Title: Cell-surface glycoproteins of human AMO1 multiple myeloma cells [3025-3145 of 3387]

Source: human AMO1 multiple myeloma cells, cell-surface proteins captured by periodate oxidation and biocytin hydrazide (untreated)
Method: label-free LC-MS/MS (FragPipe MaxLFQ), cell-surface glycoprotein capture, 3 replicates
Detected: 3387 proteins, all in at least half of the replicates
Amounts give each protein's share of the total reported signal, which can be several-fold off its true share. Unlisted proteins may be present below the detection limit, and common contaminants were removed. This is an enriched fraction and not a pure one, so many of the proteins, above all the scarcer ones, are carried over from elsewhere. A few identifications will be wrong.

{"gene_name": "SEC22B", "amount (ppm)": 41, "found_in": "3/3"}
{"gene_name": "CHST11", "amount (ppm)": 41, "found_in": "2/3"}
{"gene_name": "FLI1", "amount (ppm)": 41, "found_in": "3/3"}
{"gene_name": "INTS9", "amount (ppm)": 41, "found_in": "2/3"}
{"gene_name": "PSMG3", "amount (ppm)": 41, "found_in": "2/3"}
{"gene_name": "GABPB1", "amount (ppm)": 41, "found_in": "2/3"}
{"gene_name": "MICU2", "amount (ppm)": 41, "found_in": "2/3"}
{"gene_name": "PLRG1", "amount (ppm)": 41, "found_in": "2/3"}
{"gene_name": "GRB2", "amount (ppm)": 41, "found_in": "3/3"}
{"gene_name": "TSG101", "amount (ppm)": 41, "found_in": "3/3"}
{"gene_name": "APBB1IP", "amount (ppm)": 41, "found_in": "3/3"}
{"gene_name": "HPDL", "amount (ppm)": 41, "found_in": "2/3"}
{"gene_name": "GTF2H1", "amount (ppm)": 41, "found_in": "3/3"}
{"gene_name": "RNF123", "amount (ppm)": 41, "found_in": "3/3"}
{"gene_name": "NOSIP", "amount (ppm)": 41, "found_in": "2/3"}
{"gene_name": "KIF2C", "amount (ppm)": 41, "found_in": "2/3"}
{"gene_name": "HMGXB4", "amount (ppm)": 41, "found_in": "3/3"}
{"gene_name": "STK38L", "amount (ppm)": 41, "found_in": "3/3"}
{"gene_name": "POR", "amount (ppm)": 41, "found_in": "3/3"}
{"gene_name": "ARNT", "amount (ppm)": 41, "found_in": "2/3"}
{"gene_name": "ADH5", "amount (ppm)": 40, "found_in": "2/3"}
{"gene_name": "DENND10", "amount (ppm)": 40, "found_in": "3/3"}
{"gene_name": "ERCC6L", "amount (ppm)": 40, "found_in": "3/3"}
{"gene_name": "TOM1", "amount (ppm)": 40, "found_in": "2/3"}
{"gene_name": "GTPBP3", "amount (ppm)": 40, "found_in": "2/3"}
{"gene_name": "PSMB7", "amount (ppm)": 40, "found_in": "2/3"}
{"gene_name": "PLEK", "amount (ppm)": 40, "found_in": "2/3"}
{"gene_name": "COQ7", "amount (ppm)": 40, "found_in": "2/3"}
{"gene_name": "RFTN1", "amount (ppm)": 40, "found_in": "3/3"}
{"gene_name": "FARP2", "amount (ppm)": 40, "found_in": "3/3"}
{"gene_name": "MRPL39", "amount (ppm)": 40, "found_in": "2/3"}
{"gene_name": "THNSL1", "amount (ppm)": 40, "found_in": "2/3"}
{"gene_name": "RBM17", "amount (ppm)": 40, "found_in": "3/3"}
{"gene_name": "ARL2", "amount (ppm)": 40, "found_in": "3/3"}
{"gene_name": "EIF2AK3", "amount (ppm)": 40, "found_in": "3/3"}
{"gene_name": "CHST12", "amount (ppm)": 40, "found_in": "3/3"}
{"gene_name": "TEC", "amount (ppm)": 40, "found_in": "3/3"}
{"gene_name": "MRPL11", "amount (ppm)": 40, "found_in": "3/3"}
{"gene_name": "CSGALNACT2", "amount (ppm)": 40, "found_in": "3/3"}
{"gene_name": "FGD3", "amount (ppm)": 40, "found_in": "3/3"}
{"gene_name": "AGA", "amount (ppm)": 40, "found_in": "2/3"}
{"gene_name": "FUCA2", "amount (ppm)": 40, "found_in": "3/3"}
{"gene_name": "SUMO1", "amount (ppm)": 40, "found_in": "2/3"}
{"gene_name": "UQCR10", "amount (ppm)": 40, "found_in": "2/3"}
{"gene_name": "MRPS14", "amount (ppm)": 40, "found_in": "2/3"}
{"gene_name": "BOLA2", "amount (ppm)": 39, "found_in": "2/3"}
{"gene_name": "TAF15", "amount (ppm)": 39, "found_in": "2/3"}
{"gene_name": "PTPN1", "amount (ppm)": 39, "found_in": "3/3"}
{"gene_name": "BMP2K", "amount (ppm)": 39, "found_in": "2/3"}
{"gene_name": "GOLGA7", "amount (ppm)": 39, "found_in": "2/3"}
{"gene_name": "PPP5C", "amount (ppm)": 39, "found_in": "2/3"}
{"gene_name": "ARMC8", "amount (ppm)": 39, "found_in": "3/3"}
{"gene_name": "TOLLIP", "amount (ppm)": 39, "found_in": "3/3"}
{"gene_name": "HMGCL", "amount (ppm)": 39, "found_in": "2/3"}
{"gene_name": "AFTPH", "amount (ppm)": 39, "found_in": "3/3"}
{"gene_name": "CPNE3", "amount (ppm)": 39, "found_in": "2/3"}
{"gene_name": "ANKZF1", "amount (ppm)": 39, "found_in": "2/3"}
{"gene_name": "COQ8B", "amount (ppm)": 39, "found_in": "3/3"}
{"gene_name": "TVP23B", "amount (ppm)": 39, "found_in": "2/3"}
{"gene_name": "FNBP4", "amount (ppm)": 39, "found_in": "3/3"}
{"gene_name": "LRRC57", "amount (ppm)": 39, "found_in": "3/3"}
{"gene_name": "SP1", "amount (ppm)": 39, "found_in": "2/3"}
{"gene_name": "SRGAP2", "amount (ppm)": 39, "found_in": "3/3"}
{"gene_name": "MPST", "amount (ppm)": 39, "found_in": "3/3"}
{"gene_name": "KIF3A", "amount (ppm)": 39, "found_in": "2/3"}
{"gene_name": "INIP", "amount (ppm)": 39, "found_in": "3/3"}
{"gene_name": "POLR3C", "amount (ppm)": 39, "found_in": "3/3"}
{"gene_name": "RPIA", "amount (ppm)": 39, "found_in": "2/3"}
{"gene_name": "SNRNP40", "amount (ppm)": 38, "found_in": "2/3"}
{"gene_name": "GTF2F1", "amount (ppm)": 38, "found_in": "2/3"}
{"gene_name": "FAM20B", "amount (ppm)": 38, "found_in": "3/3"}
{"gene_name": "HDAC3", "amount (ppm)": 38, "found_in": "3/3"}
{"gene_name": "CDON", "amount (ppm)": 38, "found_in": "3/3"}
{"gene_name": "EIF2A", "amount (ppm)": 38, "found_in": "3/3"}
{"gene_name": "TTYH3", "amount (ppm)": 38, "found_in": "2/3"}
{"gene_name": "PYM1", "amount (ppm)": 38, "found_in": "3/3"}
{"gene_name": "POLR3D", "amount (ppm)": 38, "found_in": "3/3"}
{"gene_name": "FKBP3", "amount (ppm)": 38, "found_in": "2/3"}
{"gene_name": "ZNF574", "amount (ppm)": 38, "found_in": "3/3"}
{"gene_name": "BAK1", "amount (ppm)": 38, "found_in": "2/3"}
{"gene_name": "CINP", "amount (ppm)": 37, "found_in": "2/3"}
{"gene_name": "COMMD4", "amount (ppm)": 37, "found_in": "3/3"}
{"gene_name": "HGH1", "amount (ppm)": 37, "found_in": "3/3"}
{"gene_name": "SETDB1", "amount (ppm)": 37, "found_in": "2/3"}
{"gene_name": "PIK3C2A", "amount (ppm)": 37, "found_in": "3/3"}
{"gene_name": "GPAT4", "amount (ppm)": 37, "found_in": "2/3"}
{"gene_name": "KMT2D", "amount (ppm)": 37, "found_in": "3/3"}
{"gene_name": "IPO8", "amount (ppm)": 37, "found_in": "3/3"}
{"gene_name": "ADPRS", "amount (ppm)": 37, "found_in": "2/3"}
{"gene_name": "EXOC1", "amount (ppm)": 37, "found_in": "3/3"}
{"gene_name": "RAB30", "amount (ppm)": 37, "found_in": "3/3"}
{"gene_name": "DOK3", "amount (ppm)": 37, "found_in": "2/3"}
{"gene_name": "EXOSC3", "amount (ppm)": 37, "found_in": "2/3"}
{"gene_name": "RNF149", "amount (ppm)": 37, "found_in": "2/3"}
{"gene_name": "MRPS28", "amount (ppm)": 37, "found_in": "3/3"}
{"gene_name": "PI4KB", "amount (ppm)": 37, "found_in": "2/3"}
{"gene_name": "TOR1AIP2", "amount (ppm)": 37, "found_in": "2/3"}
{"gene_name": "TAF5", "amount (ppm)": 37, "found_in": "2/3"}
{"gene_name": "ENDOD1", "amount (ppm)": 36, "found_in": "2/3"}
{"gene_name": "GTF2H4", "amount (ppm)": 36, "found_in": "3/3"}
{"gene_name": "FADS3", "amount (ppm)": 36, "found_in": "3/3"}
{"gene_name": "MME", "amount (ppm)": 36, "found_in": "2/3"}
{"gene_name": "ASH2L", "amount (ppm)": 36, "found_in": "2/3"}
{"gene_name": "PPTC7", "amount (ppm)": 36, "found_in": "2/3"}
{"gene_name": "RALGAPB", "amount (ppm)": 36, "found_in": "3/3"}
{"gene_name": "ARHGEF6", "amount (ppm)": 36, "found_in": "2/3"}
{"gene_name": "NVL", "amount (ppm)": 36, "found_in": "3/3"}
{"gene_name": "MAPKAP1", "amount (ppm)": 36, "found_in": "2/3"}
{"gene_name": "COQ9", "amount (ppm)": 36, "found_in": "2/3"}
{"gene_name": "ATPAF1", "amount (ppm)": 36, "found_in": "2/3"}
{"gene_name": "GMPPA", "amount (ppm)": 36, "found_in": "3/3"}
{"gene_name": "RICTOR", "amount (ppm)": 36, "found_in": "3/3"}
{"gene_name": "RIOX1", "amount (ppm)": 36, "found_in": "3/3"}
{"gene_name": "AIP", "amount (ppm)": 36, "found_in": "3/3"}
{"gene_name": "FGD4", "amount (ppm)": 36, "found_in": "3/3"}
{"gene_name": "DENND4C", "amount (ppm)": 36, "found_in": "3/3"}
{"gene_name": "FBXO7", "amount (ppm)": 36, "found_in": "2/3"}
{"gene_name": "NUP35", "amount (ppm)": 36, "found_in": "2/3"}
{"gene_name": "ROCK2", "amount (ppm)": 36, "found_in": "3/3"}
{"gene_name": "ANXA1", "amount (ppm)": 36, "found_in": "3/3"}
{"gene_name": "TMEM115", "amount (ppm)": 35, "found_in": "2/3"}